# CHLRE_02g076300v5 – Uroporphyrinogen decarboxylase in Chlamydomonas reinhardtii

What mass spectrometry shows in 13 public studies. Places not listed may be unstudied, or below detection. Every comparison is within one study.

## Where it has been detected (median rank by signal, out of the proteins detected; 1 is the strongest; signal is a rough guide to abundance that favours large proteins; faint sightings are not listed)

cultured cells; rank 1200 of 2800 (12 studies, middle half 900 to 1600)

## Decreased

Chlamydomonas reinhardtii cells grown photoautotrophically in TP medium (strains CC-124, CC-125 and CC-4375 IFT46::YFP); high light for 24 h vs normal light: 1.7x (n=12)
Chlamydomonas reinhardtii CC-4349 cells grown photoautotrophically; very low CO2 (24 h) vs high CO2, in wild type: quantified only in WT high CO2 (n=6)

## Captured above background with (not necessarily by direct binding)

anti-HA pull-downs of plastid ribosomes (uL5c-HA) from Chlamydomonas reinhardtii CC-1690 cells vs anti-HA pull-downs from Chlamydomonas reinhardtii CC-1690 cells without HA-tagged protein; uL5c-HA pull-down vs untagged control, both at 25 °C: quantified only in L5-HA 25C (n=3)
anti-HA pull-downs of plastid ribosomes (uL5c-HA) from Chlamydomonas reinhardtii CC-1690 cells vs anti-HA pull-downs from Chlamydomonas reinhardtii CC-1690 cells without HA-tagged protein; uL5c-HA pull-down vs untagged control, both after 15 min at 40 °C: quantified only in L5-HA 15 min heat (n=3)
anti-HA pull-downs of plastid ribosomes (uL5c-HA) from Chlamydomonas reinhardtii CC-1690 cells vs anti-HA pull-downs from Chlamydomonas reinhardtii CC-1690 cells without HA-tagged protein; uL5c-HA pull-down vs untagged control, both after 180 min at 40 °C: quantified only in L5-HA 180 min heat (n=3)